## Homo sapiens ACOT1, Acyl-coenzyme A thioesterase 1 (entries 1 to 250 of 500)

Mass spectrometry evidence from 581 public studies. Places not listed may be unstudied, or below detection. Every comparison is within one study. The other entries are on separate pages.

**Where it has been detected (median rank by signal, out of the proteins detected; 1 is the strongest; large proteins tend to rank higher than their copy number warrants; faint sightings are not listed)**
* kidney tubules: no. 98 of 5000 (1 study)
* right ventricle myocardium: no. 78 of 2600 (1 study)
* left ventricle myocardium: no. 100 of 2700 (2 studies, 66 to 140)
* heart left ventricle: no. 190 of 4300 (4 studies, 190 to 3800)
* occipital artery: no. 220 of 4200 (1 study)
* kidney tubulointerstitium: no. 270 of 6800 (1 study)
* heart: no. 220 of 3500 (4 studies, 89 to 280)
* interventricular septum: no. 280 of 5400 (1 study)
* thoracic aorta: no. 320 of 6800 (1 study)
* cultured adipocytes: no. 320 of 6000 (1 study)
* hepatocytes: no. 260 of 3800 (6 studies, 150 to 1900)
* pancreatic cancer cells: no. 260 of 4000 (1 study)
* primary hepatocytes: no. 310 of 4900 (3 studies, 180 to 330)
* microglia: no. 380 of 7200 (1 study)
* liver spheroids: no. 170 of 1500 (1 study)
* hepatocyte spheroids: no. 250 of 3100 (2 studies, 190 to 320)
* induced hepatocytes: no. 370 of 5900 (1 study)
* myocardium: no. 380 of 6000 (1 study)
* liver: no. 340 of 4800 (18 studies, middle half 270 to 1200)
* VL-17A cells: no. 400 of 6100 (1 study)
* left ventricle: no. 390 of 5000 (5 studies, 130 to 960)
* NCI-H2030 cells: no. 410 of 5600 (2 studies, 340 to 480)
* temporal artery: no. 360 of 4200 (1 study)
* HepG2 cells: no. 460 of 7000 (16 studies, middle half 340 to 770)
* right atrial appendage: no. 350 of 3900 (1 study)
* cardiac microtissue: no. 330 of 3300 (1 study)
* breast: no. 440 of 5900 (3 studies, 360 to 810)
* visceral adipose tissue: no. 250 of 1900 (2 studies, 170 to 340)
* retinal pigment epithelium: no. 510 of 7100 (1 study)
* skeletal muscle: no. 330 of 2400 (11 studies, middle half 260 to 450)
* subcutaneous adipose tissue: no. 320 of 2200 (3 studies, 130 to 660)
* BT-474 cells: no. 530 of 5800 (4 studies, 250 to 1400)
* skin tumor: no. 590 of 6500 (1 study)
* TT cells: no. 680 of 8100 (1 study)
* transplanted colon organoids: no. 520 of 4700 (1 study)
* kidney: no. 430 of 3000 (5 studies, 260 to 440)
* tubulointerstitium: no. 280 of 1300 (1 study)
* Huh7 cells (Homo sapiens with MERS coronavirus): no. 670 of 6900 (1 study)
* colon goblet cells: no. 670 of 6800 (1 study)
* COR-L24 cells: no. 770 of 8500 (1 study)
* medulloblastoma tumor: no. 860 of 8300 (1 study)
* soleus muscle: no. 650 of 4700 (2 studies, 440 to 860)
* cardiac organoids: no. 670 of 5000 (2 studies, 220 to 1100)
* KM12C cells: no. 800 of 6800 (1 study)
* HepaRG cells: no. 460 of 2200 (2 studies, 460 to 470)
* T47D cells: no. 700 of 4800 (7 studies, 460 to 1100)
* AML cells: no. 800 of 5700 (2 studies, 760 to 840)
* Huh7 cells (Homo sapiens with Severe acute respiratory syndrome coronavirus 2): no. 950 of 7600 (1 study)
* prostate cancer cells: no. 970 of 7100 (3 studies, 490 to 2300)
* paraganglioma: no. 690 of 3500 (1 study)
* Huh7 cells (Homo sapiens with SARS coronavirus): no. 940 of 6500 (1 study)
* NCI-H23 cells: no. 870 of 5400 (2 studies, 440 to 1300)
* A549 cells (Homo sapiens with Influenza A virus): no. 1100 of 8600 (3 studies, 850 to 1900)
* medulla oblongata: no. 640 of 2900 (1 study)
* pancreas: no. 880 of 5400 (2 studies, 320 to 1400)
* MDA-MB-468 cells: no. 890 of 5600 (3 studies, 880 to 1000)
* KM12SM cells: no. 980 of 6700 (1 study)
* OMM2.3 cells: no. 700 of 3300 (1 study)
* thyroid gland: no. 780 of 4100 (2 studies, 600 to 960)
* U2OS cells: no. 1000 of 6600 (10 studies, middle half 680 to 1200)
* urinary bladder: no. 850 of 4600 (1 study)
* iPSC-derived cardioids: no. 850 of 4600 (1 study)
* U-87 MG cells: no. 1100 of 7400 (3 studies, 720 to 2200)
* prostate: no. 870 of 4700 (2 studies, 600 to 1100)
* substantia nigra: no. 910 of 5000 (2 studies, 810 to 1000)
* white matter: no. 920 of 5200 (2 studies, 790 to 1100)
* colon organoids: no. 1100 of 7500 (1 study)
* monocyte-derived macrophages: no. 850 of 4300 (7 studies, 380 to 2200)
* EA.hy926 cells: no. 1200 of 7900 (2 studies, 570 to 1700)
* patient-derived glioblastoma cells: no. 830 of 4100 (1 study)
* LNCaP cells: no. 920 of 5000 (6 studies, 600 to 1200)
* breast tumor: no. 870 of 4400 (4 studies, 750 to 1200)
* UM-UC-3 cells: no. 850 of 4100 (2 studies, 370 to 1300)
* intestine: no. 680 of 2600 (1 study)
* Caco-2 cells (Homo sapiens with Severe acute respiratory syndrome coronavirus 2): no. 1100 of 6300 (2 studies, 830 to 1300)
* differentiated neurons: no. 760 of 3200 (1 study)
* medulloblastoma: no. 1200 of 7700 (2 studies, 830 to 1500)
* iPSC-derived astrocytes: no. 1100 of 6800 (3 studies, 610 to 3500)
* colorectal adenoma: no. 990 of 5200 (2 studies, 700 to 1300)
* right atrium: no. 1000 of 5300 (1 study)
* adrenal gland: no. 980 of 4900 (2 studies, 630 to 1300)
* bronchoalveolar lavage fluid: no. 940 of 4600 (1 study)
* gingival fibroblasts (Homo sapiens with Human alphaherpesvirus 1): no. 1000 of 5200 (1 study)
* skeletal muscle myotubes: no. 810 of 3300 (1 study)
* prostate cancer organoids: no. 1200 of 7100 (1 study)
* CHLA-266 cells: no. 750 of 2700 (1 study)
* cancer cell lines: no. 1200 of 7300 (1 study)
* 293T cells: no. 1300 of 7600 (1 study)
* entorhinal cortex: no. 1000 of 4800 (1 study)
* A549 cells: no. 1300 of 7200 (15 studies, middle half 980 to 1500)
* C3A cells: no. 870 of 3400 (1 study)
* iPSC-derived macrophages: no. 1100 of 5300 (3 studies, 160 to 1300)
* Caco-2 cells: no. 1200 of 6800 (3 studies, 560 to 1300)
* lymphoma cell lines: no. 1400 of 9100 (1 study)
* nasal mucosa: no. 960 of 4000 (1 study)
* mammary epithelial and breast cancer cell lines: no. 1000 of 4300 (1 study)
* 293T cells (Homo sapiens with Severe acute respiratory syndrome coronavirus 2): no. 1300 of 7600 (1 study)
* cerebral cortex: no. 1200 of 6200 (2 studies, 1100 to 1400)
* mesangial cells: no. 1300 of 6800 (1 study)
* Huh7 cells: no. 1300 of 7400 (7 studies, 690 to 5300)
* granulosa cells: no. 1000 of 4200 (2 studies, 1000 to 1100)
* left atrium: no. 1200 of 5300 (1 study)
* 451Lu cells: no. 1000 of 4000 (1 study)
* HBLAK cells: no. 800 of 2400 (1 study)
* CA1 region of hippocampus: no. 1200 of 5300 (1 study)
* Huh1 cells: no. 1200 of 5900 (2 studies, 1200 to 1300)
* brain: no. 1100 of 4900 (4 studies, 360 to 1300)
* lung: no. 1100 of 4600 (4 studies, 910 to 1600)
* choroid plexus organoids: no. 1300 of 6300 (1 study)
* MEL202 R625G-DEG cells: no. 1500 of 7900 (1 study)
* NB1 cells: no. 1500 of 8300 (2 studies, 1400 to 1700)
* SU.86.86 cells: no. 1500 of 7900 (1 study)
* midbrain organoids: no. 1300 of 6300 (1 study)
* A2780 cells: no. 1500 of 7300 (3 studies, 770 to 1500)
* BT-549 cells: no. 1300 of 5900 (4 studies, 990 to 2200)
* pancreatic tumor: no. 1500 of 7600 (1 study)
* peripheral blood AML blasts: no. 1300 of 5500 (1 study)
* SW1463 cells: no. 1600 of 8600 (1 study)
* middle temporal gyrus: no. 990 of 3200 (1 study)
* astrocytes (Homo sapiens with Severe acute respiratory syndrome coronavirus 2): no. 1300 of 5600 (1 study)
* hippocampus: no. 1100 of 4200 (3 studies, 750 to 1400)
* THP-1 macrophages: no. 1200 of 4900 (5 studies, 410 to 2000)
* skin fibroblasts: no. 1300 of 5000 (4 studies, 770 to 1500)
* chronic lymphocytic leukemia cells: no. 1100 of 3800 (3 studies, 720 to 1200)
* embryoid bodies: no. 1700 of 9000 (1 study)
* astrocytes (Homo sapiens with Human immunodeficiency virus 1 with Severe acute respiratory syndrome coronavirus 2): no. 1300 of 5600 (1 study)
* foreskin fibroblasts: no. 1700 of 9000 (1 study)
* esophagus: no. 1400 of 5900 (2 studies, 1100 to 1700)
* bile: no. 820 of 2000 (2 studies, 760 to 880)
* SCC-25 cells: no. 1000 of 3300 (1 study)
* Merkel cell carcinoma xenograft tumor (Homo sapiens with Mus musculus): no. 1900 of 11000 (1 study)
* astrocytes: no. 1200 of 4000 (2 studies, 970 to 1400)
* MCF7 cells: no. 1500 of 6400 (13 studies, middle half 1300 to 3000)
* sensorimotor cortex: no. 1100 of 3200 (1 study)
* colorectal tumor: no. 1500 of 6100 (3 studies, 1200 to 2100)
* skin: no. 1200 of 4100 (6 studies, 650 to 1700)
* Ewing sarcoma xenograft tumors (Homo sapiens with Mus musculus): no. 1400 of 5600 (1 study)
* myotubes: no. 950 of 2500 (1 study)
* iPSC-derived microglia: no. 1300 of 5000 (2 studies, 760 to 1900)
* ovarian carcinoma: no. 1300 of 4400 (1 study)
* MCF7 and T47D cells: no. 1700 of 7400 (1 study)
* diffuse intrinsic pontine glioma cells: no. 1100 of 3300 (1 study)
* articular chondrocytes: no. 1700 of 7200 (1 study)
* tumor-associated macrophages: no. 1300 of 4700 (2 studies, 1200 to 1400)
* PSN1 cells: no. 1800 of 8900 (1 study)
* H1944 cells: no. 1000 of 2700 (1 study)
* brainstem: no. 1200 of 4000 (1 study)
* lung adenocarcinoma cells: no. 1700 of 7100 (2 studies, 1300 to 2100)
* SK-MEL-2 cells: no. 1600 of 6600 (1 study)
* PC-3 cells: no. 1600 of 6600 (6 studies, 1300 to 2100)
* SH-SY5Y cells: no. 1800 of 7500 (7 studies, 1100 to 3900)
* 22Rv1 cells: no. 1400 of 5100 (6 studies, 1100 to 2200)
* HEK293 cells: no. 1700 of 7100 (22 studies, middle half 1300 to 2600)
* DU145 cells: no. 1600 of 6200 (2 studies)
* Kasumi-1 cells: no. 1300 of 4200 (1 study)
* keratinocytes: no. 1400 of 4400 (2 studies, 310 to 2400)
* olfactory bulb: no. 1100 of 3000 (2 studies, 580 to 1700)
* cultured cancer cells: no. 1900 of 8300 (1 study)
* prefrontal cortex: no. 1900 of 8500 (1 study)
* colon: no. 1400 of 4400 (3 studies, 910 to 1800)
* temporal cortex: no. 1500 of 4800 (2 studies, 1200 to 1700)
* THP-1 cells (Homo sapiens with Mycobacterium marinum): no. 1200 of 3100 (1 study)
* THP-1 cells: no. 1600 of 5900 (8 studies, middle half 1200 to 1900)
* OMM2.5 cells: no. 1200 of 3400 (1 study)
* bile duct: no. 1400 of 4600 (1 study)
* BE(2)-C cells: no. 1800 of 7400 (1 study)
* HUVEC-CS cells: no. 1600 of 5900 (1 study)
* induced neurons: no. 2000 of 8700 (2 studies, 1600 to 2400)
* thyroid: no. 1000 of 2200 (1 study)
* frontal cortex: no. 1400 of 4100 (3 studies, 710 to 1400)
* LNCaP AI cells: no. 1800 of 6700 (1 study)
* HaCaT cells: no. 2000 of 9000 (2 studies, 1900 to 2200)
* SW620 cells: no. 1800 of 6700 (4 studies, 870 to 2000)
* MAST109 cells: no. 2000 of 8700 (1 study)
* BT12 cells: no. 1100 of 2400 (1 study)
* neuroepithelial stem cells: no. 1300 of 3200 (1 study)
* HepAD38 cells: no. 1500 of 4400 (1 study)
* fibroblastic foci: no. 1200 of 2700 (1 study)
* dermal fibroblasts: no. 1700 of 5800 (6 studies, 1400 to 2400)
* HEK293T cells: no. 1800 of 6300 (19 studies, middle half 1400 to 2300)
* aortic smooth muscle cells: no. 1600 of 5300 (1 study)
* HFF-1 cells: no. 1700 of 6000 (2 studies, 1400 to 2100)
* Mast97 cells: no. 2100 of 8700 (1 study)
* alveoli: no. 840 of 1400 (1 study)
* iPSC-derived myoblasts: no. 1700 of 5700 (1 study)
* temporal lobe: no. 1400 of 3800 (1 study)
* ovarian tumor: no. 2000 of 7700 (2 studies, 1900 to 2200)
* NCI-H1975 cells: no. 1700 of 5500 (2 studies, 1100 to 2300)
* carotid atherosclerotic plaque: no. 1500 of 4400 (1 study)
* DLD-1 cells: no. 2200 of 8900 (3 studies, 1800 to 2500)
* aortic valve: no. 1400 of 3800 (1 study)
* sonicate fluid: no. 1200 of 2700 (1 study)
* JHOC-5 cells: no. 1700 of 5100 (1 study)
* pancreatic duct-like organoids: no. 1700 of 5000 (2 studies, 1600 to 1800)
* Hep3B2.1-7 cells: no. 1900 of 6600 (1 study)
* GAMG cells: no. 2000 of 7000 (2 studies, 1900 to 2000)
* occipital cortex: no. 1500 of 3800 (1 study)
* MCF10A cells: no. 2000 of 6800 (6 studies, 1400 to 4900)
* MD55A3 cells: no. 2100 of 7700 (1 study)
* Flp-In T-REx 293 cells: no. 2200 of 8300 (1 study)
* osteoblasts: no. 2000 of 7100 (1 study)
* iPSC-derived astrocytes (Homo sapiens with JC polyomavirus): no. 2100 of 7600 (1 study)
* epithelium overlying fibroblastic foci: no. 1200 of 2500 (1 study)
* fibroblasts: no. 1700 of 4700 (2 studies, 1400 to 1900)
* parietal cortex: no. 1500 of 3700 (1 study)
* KURAMOCHI cells: no. 1700 of 5100 (1 study)
* iPSC-derived neural cells: no. 2200 of 8300 (1 study)
* LP-1 cells: no. 2200 of 8100 (1 study)
* high-grade glioma: no. 1700 of 4600 (1 study)
* placental villi (Homo sapiens with Zika virus): no. 1400 of 3200 (1 study)
* T-REx-293 cells: no. 2100 of 7100 (2 studies, 1800 to 2400)
* MDA-MB-231-LM2 cells: no. 1900 of 5600 (1 study)
* RD cells (Homo sapiens with Enterovirus A71): no. 1300 of 2600 (1 study)
* pleura: no. 1900 of 5500 (1 study)
* HT-29 cells: no. 2400 of 9100 (3 studies, 2300 to 3100)
* anterior lens capsule: no. 1900 of 5500 (1 study)
* rectal cancer: no. 1600 of 4000 (1 study)
* Calu-3 cells: no. 2200 of 7400 (2 studies, 1000 to 3400)
* CD8+ CAR-T cells: no. 2000 of 6400 (1 study)
* CaOV3 cells: no. 1800 of 5000 (1 study)
* T cells: no. 1900 of 5300 (2 studies, 1800 to 1900)
* differentiated neural progenitor cells: no. 2000 of 5900 (1 study)
* olfactory mucosa: no. 1500 of 3300 (1 study)
* SK-OV-3 cells: no. 1800 of 4900 (1 study)
* platelets: no. 1600 of 3800 (2 studies, 820 to 2400)
* HUVEC: no. 2500 of 8900 (2 studies, 1900 to 3100)
* MCF7-TR cells: no. 1500 of 3100 (1 study)
* H441 cells: no. 2400 of 7700 (2 studies, 2100 to 2600)
* SeAx cells: no. 1600 of 3500 (1 study)
* melanoma cells: no. 2100 of 6100 (2 studies, 720 to 3500)
* ReN-derived astrocytes: no. 1300 of 2300 (1 study)
* ES-2 cells: no. 1900 of 4800 (1 study)
* SK-MEL-239 cells: no. 1800 of 4700 (1 study)
* LNCaP-abl cells: no. 1200 of 1900 (1 study)
* tonsil: no. 1300 of 2200 (1 study)
* LPS141 cells: no. 2200 of 6600 (1 study)
* dentate gyrus: no. 1900 of 4900 (1 study)
* placental villi: no. 1600 of 3200 (1 study)
* seminal vesicle: no. 1200 of 1800 (1 study)
* kidney tubular epithelial cells: no. 2600 of 9200 (1 study)
* femoral artery: no. 1700 of 3600 (1 study)
* MDA-MB-231 cells: no. 2000 of 5300 (10 studies, middle half 1500 to 2300)
* peripheral blood leukemia cells: no. 2100 of 5700 (2 studies, 1300 to 2900)
* Panc-1 cells: no. 2400 of 7200 (4 studies, 1500 to 3800)
* BT40 cells: no. 1900 of 4600 (1 study)
* HEL cells: no. 2100 of 5500 (1 study)
* Calu-3 cells (Homo sapiens with Severe acute respiratory syndrome coronavirus 2): no. 2400 of 7500 (2 studies, 1200 to 3600)
* bone marrow mesenchymal progenitor cells: no. 1700 of 3500 (1 study)
* DAOY cells: no. 2400 of 7000 (1 study)
* SW480 cells: no. 2400 of 6900 (5 studies, 1300 to 3000)